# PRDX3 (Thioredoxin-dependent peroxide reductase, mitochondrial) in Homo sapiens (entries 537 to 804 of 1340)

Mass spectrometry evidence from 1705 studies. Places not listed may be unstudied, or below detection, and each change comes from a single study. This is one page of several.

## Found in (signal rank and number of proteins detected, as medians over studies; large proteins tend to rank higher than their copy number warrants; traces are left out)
• 786-O cells [rank 240 of 1900 (2 studies, 170 to 310)]
• A673 cells [rank 430 of 5900 (2 studies, 280 to 570)]
• Burkitt lymphoma tumor [rank 390 of 4900 (1 study)]
• blood neutrophils [rank 330 of 3500 (10 studies, middle half 250 to 400)]
• 2102Ep cells [rank 320 of 3200 (1 study)]
• head and neck squamous cell carcinoma tumor [rank 540 of 9200 (1 study)]
• dermal interstitial fluid [rank 200 of 1300 (1 study)]
• SUIT-2.028 cells [rank 240 of 1700 (1 study)]
• SK-N-BE(2) cells (Homo sapiens with Human alphaherpesvirus 3) [rank 430 of 5600 (1 study)]
• CD3+ T cells [rank 320 of 3100 (1 study)]
• liver sinusoidal endothelial cells [rank 480 of 6800 (1 study)]
• intestine [rank 280 of 2400 (2 studies, 110 to 450)]
• SiHa cells (Homo sapiens with Human papillomavirus type 16) [rank 360 of 3900 (1 study)]
• iPSC-derived retinal pigment epithelium [rank 500 of 7600 (1 study)]
• naive B cells [rank 330 of 3300 (2 studies, 200 to 470)]
• bladder cancer cell lines [rank 400 of 4900 (1 study)]
• NCI-H292 cells [rank 260 of 2000 (1 study)]
• N/TERT keratinocytes [rank 400 of 4700 (1 study)]
• aortic smooth muscle cells [rank 420 of 5300 (1 study)]
• A-498 cells [rank 430 of 5300 (2 studies, 210 to 650)]
• A549 cells (Homo sapiens with Human adenovirus C serotype 5) [rank 440 of 5600 (1 study)]
• medulla-derived Silk-Ovarioids [rank 140 of 580 (1 study)]
• HGEK-16 gingival keratinocytes (Homo sapiens with Aggregatibacter actinomycetemcomitans) [rank 340 of 3300 (1 study)]
• A1847 cells [rank 390 of 4400 (1 study)]
• white matter [rank 260 of 2000 (6 studies, 210 to 540)]
• platelets [rank 330 of 3100 (7 studies, 120 to 1100)]
• GP2d cells [rank 470 of 6200 (1 study)]
• ovary [rank 360 of 3600 (2 studies, 300 to 420)]
• iPSC-derived neural cells [rank 540 of 8300 (1 study)]
• SK-MEL-28 cells [rank 500 of 7000 (2 studies, 290 to 720)]
• breast tumor [rank 340 of 3200 (9 studies, middle half 200 to 390)]
• adipose-derived stem cells [rank 340 of 3100 (1 study)]
• conventional CD4+ T cells [rank 330 of 3000 (1 study)]
• epidermis of skin equivalent [rank 370 of 3700 (1 study)]
• HPDE cells [rank 310 of 2500 (1 study)]
• tonsil [rank 370 of 3600 (2 studies, 260 to 480)]
• mesenchymal stem cells [rank 430 of 4800 (4 studies, 140 to 1600)]
• iPSC-derived astrocytes (Homo sapiens with JC polyomavirus) [rank 540 of 7600 (1 study)]
• epidermal keratinocytes [rank 340 of 2900 (3 studies, 140 to 420)]
• thymus [rank 340 of 3100 (1 study)]
• RERF-LC-KJ cells [rank 360 of 3300 (1 study)]
• 1321N1 cells [rank 650 of 11000 (1 study)]
• retina [rank 400 of 4100 (2 studies, 360 to 450)]
• PNT1A cells [rank 460 of 5300 (1 study)]
• SW480 cells [rank 500 of 6500 (9 studies, middle half 370 to 580)]
• ERα-CALUX cells [rank 430 of 4700 (1 study)]
• cardiac fibroblasts [rank 360 of 3200 (2 studies, 150 to 560)]
• Ishikawa cells [rank 460 of 5400 (2 studies, 96 to 830)]
• ascending colon [rank 300 of 2300 (1 study)]
• meninges [rank 330 of 2800 (2 studies, 260 to 400)]
• trophectoderm-like cells [rank 590 of 8600 (1 study)]
• HPNE cells [rank 450 of 4900 (1 study)]
• ileal surface epithelium [rank 210 of 1100 (1 study)]
• HBEC3-KT cells [rank 430 of 4600 (1 study)]
• THP-1 macrophages (Homo sapiens with Vaccinia virus) [rank 540 of 7200 (1 study)]
• OCI-Ly1 cells [rank 570 of 7900 (1 study)]
• right atrium [rank 460 of 5200 (2 studies, 190 to 740)]
• BEAS-2B cells [rank 320 of 2500 (3 studies, 280 to 360)]
• carotid artery [rank 300 of 2200 (1 study)]
• PC-3 and PC-3M cells [rank 330 of 2600 (1 study)]
• keratinocytes [rank 410 of 4100 (6 studies, 300 to 670)]
• umbilical cord blood [rank 300 of 2200 (1 study)]
• peripheral nerve [rank 140 of 450 (1 study)]
• blood platelets [rank 330 of 2600 (4 studies, 220 to 890)]
• OE33 cells [rank 440 of 4600 (2 studies, 300 to 590)]
• HSB-2 cells [rank 380 of 3300 (1 study)]
• HGEK-16 gingival keratinocytes (Homo sapiens with Aggregatibacter aphrophilus) [rank 380 of 3300 (1 study)]
• OECM-1 cells [rank 540 of 6700 (1 study)]
• CCRF-CEM cells [rank 400 of 3600 (1 study)]
• cartilage chondrocytes [rank 370 of 3100 (1 study)]
• lung microvascular endothelial cells [rank 450 of 4600 (1 study)]
• JSQ-3 cells [rank 380 of 3300 (1 study)]
• SK-HEP-1 cells [rank 410 of 3600 (1 study)]
• dermis [rank 320 of 2300 (3 studies, 180 to 340)]
• terminal ileum [rank 260 of 1500 (1 study)]
• frontal lobe [rank 370 of 3000 (1 study)]
• carotid atherosclerotic plaque [rank 370 of 3000 (2 studies, 360 to 380)]
• bile duct [rank 360 of 2800 (2 studies, 150 to 560)]
• UM-UC-3 cells [rank 440 of 4100 (2 studies, 330 to 550)]
• breast [rank 320 of 2300 (6 studies, 130 to 1100)]
• skeletal muscle organoids [rank 210 of 920 (1 study)]
• induced regulatory T cells [rank 410 of 3500 (1 study)]
• bone marrow mesenchymal stem cells [rank 440 of 4000 (3 studies, 240 to 1800)]
• infrarenal aorta [rank 330 of 2300 (1 study)]
• NBL-S cells [rank 430 of 3900 (1 study)]
• UT-7 cells [rank 530 of 5900 (1 study)]
• trophoblast stem cells [rank 500 of 5200 (2 studies, 330 to 670)]
• Caco-2 cells (Homo sapiens with Severe acute respiratory syndrome coronavirus 2) [rank 490 of 5100 (4 studies, 270 to 870)]
• differentiated SH-SY5Y cells [rank 250 of 1300 (1 study)]
• breast lobules [rank 210 of 900 (1 study)]
• H226 cells [rank 390 of 3100 (1 study)]
• WaGa cells (Homo sapiens with Merkel cell polyomavirus) [rank 450 of 4200 (1 study)]
• intracellular in epithelial cells (Pseudomonas aeruginosa with Homo sapiens) [rank 450 of 4200 (1 study)]
• SQ20B cells [rank 400 of 3200 (1 study)]
• SW1710 cells [rank 350 of 2500 (1 study)]
• RPTEC/TERT1 cells [rank 410 of 3300 (2 studies, 230 to 580)]
• A549 cells (Homo sapiens with Severe acute respiratory syndrome coronavirus 2) [rank 450 of 4100 (4 studies, 180 to 820)]
• MDA-MB-468 cells [rank 530 of 5600 (5 studies, 220 to 570)]
• glomeruli [rank 440 of 3800 (2 studies, 260 to 620)]
• NALM-6 cells [rank 640 of 8100 (1 study)]
• BxPC-3 cells [rank 410 of 3300 (3 studies, 250 to 420)]
• lentoid bodies [rank 670 of 8700 (1 study)]
• peripheral blood mononuclear cells [rank 550 of 5900 (5 studies, 200 to 1200)]
• A549-hACE2 cells [rank 590 of 6700 (1 study)]
• cortical neurons [rank 330 of 2200 (1 study)]
• pancreatic stroma [rank 320 of 2000 (1 study)]
• myoblasts [rank 370 of 2700 (2 studies, 240 to 510)]
• low-grade serous ovarian carcinoma cell lines [rank 540 of 5500 (1 study)]
• H460 cells [rank 500 of 4800 (2 studies, 170 to 830)]
• bronchial epithelial cells (Homo sapiens with Severe acute respiratory syndrome-related coronavirus) [rank 540 of 5400 (1 study)]
• T-ALL cells [rank 510 of 4800 (2 studies, 290 to 720)]
• placenta barrier model [rank 610 of 7000 (1 study)]
• Caki-1 cells [rank 340 of 2200 (3 studies, 190 to 410)]
• aortic valve [rank 450 of 3800 (1 study)]
• WM239A cells [rank 620 of 7200 (1 study)]
• C1R cells [rank 350 of 2200 (1 study)]
• neutrophils [rank 400 of 2900 (5 studies, 300 to 1100)]
• LNCaP-abl cells [rank 320 of 1900 (1 study)]
• SUP-T1 cells [rank 380 of 2700 (2 studies, 360 to 410)]
• MKN cells [rank 350 of 2200 (1 study)]
• left atrial appendage [rank 350 of 2200 (1 study)]
• Ewing sarcoma xenograft tumors (Homo sapiens with Mus musculus) [rank 560 of 5600 (1 study)]
• mitral valve [rank 410 of 3000 (1 study)]
• dermal lymphatic endothelial cells [rank 510 of 4600 (1 study)]
• bone marrow mesenchymal stromal cells [rank 520 of 4800 (2 studies, 100 to 940)]
• Patu-T cells [rank 400 of 2800 (1 study)]
• C-28/I2 cells [rank 460 of 3800 (1 study)]
• vestibular schwannoma [rank 170 of 530 (1 study)]
• low-density neutrophils [rank 430 of 3200 (1 study)]
• MD55A3 cells [rank 660 of 7700 (1 study)]
• DAOY cells [rank 580 of 5900 (2 studies, 360 to 810)]
• liver microtissues [rank 280 of 1300 (1 study)]
• iPSC-derived skeletal muscle cells [rank 260 of 1200 (1 study)]
• KM12 cells [rank 560 of 5500 (2 studies, 380 to 750)]
• BeWo b30 cells [rank 480 of 4000 (1 study)]
• SGBS preadipocytes [rank 390 of 2600 (1 study)]
• NCI-H838 cells [rank 430 of 3100 (1 study)]
• mural thrombus [rank 320 of 1700 (1 study)]
• bronchial epithelial cells (Homo sapiens with Severe acute respiratory syndrome coronavirus 2) [rank 560 of 5400 (1 study)]
• cultured adipocytes [rank 600 of 6000 (1 study)]
• HGEK-16 gingival keratinocytes [rank 430 of 3100 (1 study)]
• lung [rank 430 of 3100 (11 studies, middle half 270 to 500)]
• HBLAK cells [rank 380 of 2400 (1 study)]
• BJ-5ta cells [rank 630 of 6400 (1 study)]
• SF188 cells [rank 410 of 2800 (1 study)]
• iris [rank 420 of 2800 (1 study)]
• oocytes [rank 340 of 1900 (1 study)]
• activated CD4+ T cells [rank 460 of 3400 (1 study)]
• glioblastoma tumor [rank 440 of 3100 (1 study)]
• proximal colon [rank 310 of 1600 (1 study)]
• HGEK-16 gingival keratinocytes (Homo sapiens with Aggregatibacter aphrophilus with Aggregatibacter actinomycetemcomitans) [rank 460 of 3300 (1 study)]
• white blood cells [rank 370 of 2100 (2 studies, 140 to 590)]
• esophageal epithelium [rank 400 of 2500 (1 study)]
• distal colon [rank 320 of 1600 (1 study)]
• premotor cortex [rank 490 of 3700 (1 study)]
• A549-hACE2 cells (Homo sapiens with Severe acute respiratory syndrome coronavirus 2) [rank 660 of 6700 (1 study)]
• MFM223 and MDA-MB-231 cells [rank 680 of 6900 (1 study)]
• SiHa cells [rank 310 of 1400 (1 study)]
• HCC827 cells [rank 550 of 4500 (2 studies, 450 to 650)]
• thoracic aorta [rank 670 of 6800 (1 study)]
• bronchial epithelial cells [rank 500 of 3700 (3 studies, 330 to 860)]
• MO3.13 cells [rank 350 of 1800 (4 studies, 200 to 510)]
• epiretinal membrane [rank 280 of 1200 (1 study)]
• BJ fibroblasts [rank 410 of 2500 (1 study)]
• ABC-1 cells [rank 480 of 3300 (1 study)]
• Expi293F cells [rank 490 of 3400 (1 study)]
• olfactory mucosa [rank 480 of 3300 (1 study)]
• GAMG cells [rank 700 of 7000 (2 studies, 500 to 900)]
• trophectoderm stem cells [rank 460 of 3000 (1 study)]
• melanoma [rank 730 of 7300 (3 studies, 410 to 1300)]
• NUGC-4 cells [rank 410 of 2300 (1 study)]
• HCA2 fibroblasts [rank 380 of 2000 (1 study)]
• metastatic pancreatic ductal adenocarcinoma tumor [rank 710 of 7000 (1 study)]
• NLF cells [rank 510 of 3600 (1 study)]
• MNT-1 cells [rank 660 of 5800 (2 studies, 400 to 920)]
• femoral artery [rank 520 of 3600 (1 study)]
• honeycomb cyst airway [rank 520 of 3500 (1 study)]
• testis [rank 540 of 3900 (2 studies, 460 to 620)]
• 92-1 cells [rank 480 of 2900 (1 study)]
• esophagus [rank 510 of 3400 (5 studies, 340 to 960)]
• ovarian carcinoma [rank 580 of 4400 (1 study)]
• Merkel cell carcinoma xenograft tumor (Homo sapiens with Mus musculus) [rank 920 of 11000 (1 study)]
• duodenum [rank 320 of 1300 (2 studies, 240 to 410)]
• myoblasts (Homo sapiens with Zika virus) [rank 510 of 3300 (1 study)]
• prostate tumor xenograft [rank 340 of 1500 (1 study)]
• BT-20 cells [rank 690 of 6000 (2 studies, 230 to 1200)]
• pancreatic tumor stroma [rank 390 of 1900 (1 study)]
• stem cell-derived cerebral organoids [rank 670 of 5600 (1 study)]
• low-grade serous ovarian cancer cells [rank 520 of 3400 (1 study)]
• SU.86.86 cells [rank 810 of 7900 (1 study)]
• WM-266-4 cells [rank 450 of 2500 (1 study)]
• glioblastoma stem cells [rank 500 of 2900 (2 studies, 430 to 560)]
• pancreatic stellate cells [rank 470 of 2600 (2 studies, 450 to 490)]
• SCC61 cells [rank 530 of 3300 (1 study)]
• intermediate monocytes [rank 590 of 4100 (1 study)]
• valve interstitial cells [rank 810 of 7600 (1 study)]
• LN-229 cells [rank 410 of 2000 (2 studies, 280 to 540)]
• pancreatic ductal adenocarcinoma cells [rank 350 of 1400 (1 study)]
• RT-112 cells [rank 470 of 2600 (2 studies, 380 to 570)]
• MKN45 cells [rank 460 of 2400 (1 study)]
• neural stem cell spheroids [rank 480 of 2600 (1 study)]
• UPMD2 cells [rank 530 of 3200 (1 study)]
• NCI-H1650 cells [rank 550 of 3300 (1 study)]
• thrombus [rank 400 of 1800 (2 studies, 370 to 430)]
• pancreatic neuroendocrine neoplasm [rank 800 of 7000 (1 study)]
• seminal vesicle [rank 410 of 1800 (1 study)]
• skin [rank 430 of 2000 (13 studies, middle half 410 to 530)]
• meningioma [rank 320 of 1100 (3 studies, 230 to 370)]
• dental pulp [rank 280 of 870 (1 study)]
• fibroblasts (Homo sapiens with Human betaherpesvirus 5) [rank 810 of 6900 (1 study)]
• small airway [rank 500 of 2600 (1 study)]
• skeletal muscle myotubes [rank 570 of 3400 (2 studies, 260 to 890)]
• cortical plate [rank 500 of 2600 (1 study)]
• bone marrow mesenchymal progenitor cells [rank 580 of 3500 (1 study)]
• VM-Cub-1 cells [rank 480 of 2400 (1 study)]
• HFE cells [rank 400 of 1700 (1 study)]
• air-liquid interface bronchial epithelial cultures (Homo sapiens with Rhinovirus C) [rank 430 of 1900 (1 study)]
• vertebral bone marrow [rank 280 of 760 (1 study)]
• umbilical artery [rank 220 of 500 (1 study)]
• Tig120 fibroblasts [rank 600 of 3500 (1 study)]
• epithelial cells [rank 550 of 2900 (1 study)]
• iPSC-derived neural stem cells (Homo sapiens with Dengue virus) [rank 400 of 1500 (1 study)]
• 3D intestinal model [rank 340 of 1100 (1 study)]
• HaCaT cells [rank 500 of 2300 (10 studies, middle half 380 to 740)]
• HFFF-TERT fibroblasts [rank 870 of 6900 (2 studies, 500 to 1200)]
• skin dermal-epidermal junction [rank 320 of 920 (1 study)]
• HFFF-TERT fibroblasts (Homo sapiens with Vaccinia virus) [rank 880 of 6900 (2 studies, 520 to 1200)]
• HEK293T cells (Homo sapiens with Human immunodeficiency virus 2) [rank 300 of 810 (1 study)]
• RKO cells [rank 770 of 5200 (9 studies, middle half 390 to 810)]
• H1688 cells [rank 500 of 2200 (1 study)]
• sputum [rank 510 of 2200 (2 studies, 210 to 810)]
• cerebellar cortex [rank 420 of 1500 (1 study)]
• gingiva [rank 410 of 1400 (1 study)]
• sonicate fluid [rank 480 of 1900 (2 studies, 450 to 500)]
• epithelium overlying fibroblastic foci [rank 560 of 2500 (1 study)]
• T24 cells [rank 730 of 4400 (4 studies, 190 to 1700)]
• fibroblastic foci [rank 500 of 2000 (2 studies, 240 to 750)]
• ventricular zone [rank 570 of 2600 (1 study)]
• T2 cells [rank 770 of 4700 (1 study)]
• Ewing sarcoma cells [rank 970 of 7300 (1 study)]
• TEX cells [rank 930 of 6800 (1 study)]
• naive pluripotent stem cells [rank 750 of 4300 (1 study)]
• neuroblastoma cells [rank 550 of 2300 (2 studies, 540 to 560)]
• iPSC-derived neural stem cells [rank 440 of 1500 (1 study)]
• foreskin fibroblasts [rank 630 of 3000 (3 studies, 280 to 1100)]
• embryoid bodies [rank 980 of 7200 (1 study)]
• Hep3B2.1-7 cells [rank 940 of 6600 (1 study)]
• 3D intestinal model (Homo sapiens with Entamoeba histolytica) [rank 410 of 1200 (1 study)]
• reticulocytes [rank 400 of 1200 (1 study)]
• internal thoracic artery endothelial cells [rank 640 of 3000 (1 study)]
• 3D bone model [rank 670 of 3300 (1 study)]
• iPSC-derived neural stem cells (Homo sapiens with Zika virus) [rank 450 of 1500 (1 study)]
• lung airway cells [rank 450 of 1500 (1 study)]
• NCI-H929 cells [rank 1100 of 8500 (1 study)]
• oral squamous cell carcinoma [rank 790 of 4600 (1 study)]
• breast cell lines [rank 560 of 2300 (1 study)]
• SK-N-SH cells (Homo sapiens with Severe acute respiratory syndrome coronavirus 2) [rank 790 of 4600 (1 study)]
• arterial media [rank 300 of 670 (1 study)]
• mesangial cells [rank 970 of 6800 (1 study)]
• amniotic fluid cells [rank 560 of 2200 (2 studies, 68 to 1100)]
• BPH1 cells [rank 480 of 1600 (1 study)]
• meibomian gland carcinoma cells [rank 740 of 3800 (1 study)]
• Hs 578T cells [rank 910 of 5600 (2 studies, 690 to 1100)]
• glomerulus [rank 490 of 1600 (6 studies, 73 to 720)]
• vagina (microbial community with Homo sapiens) [rank 280 of 520 (1 study)]
• H1792 cells [rank 660 of 2900 (1 study)]
• HaCaT cells (Homo sapiens with Human alphaherpesvirus 1) [rank 940 of 5800 (1 study)]
• prefrontal cortex [rank 510 of 1600 (3 studies, 95 to 560)]